**Cavia porcellus MSN, FERM domain-containing protein [H0V9B7]**

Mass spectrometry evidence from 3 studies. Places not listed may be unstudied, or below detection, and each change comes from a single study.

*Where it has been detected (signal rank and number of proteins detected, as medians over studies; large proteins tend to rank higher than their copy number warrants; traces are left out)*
choroid: no. 16 of 6700 (1 study)
sclera: no. 31 of 6100 (1 study)
retina: no. 100 of 6600 (1 study)
cochlea: no. 140 of 1300 (1 study)

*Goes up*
aortic constriction plus isoproterenol heart failure vs sham control — left ventricle free wall of guinea pig hearts — 1.3x (n=4)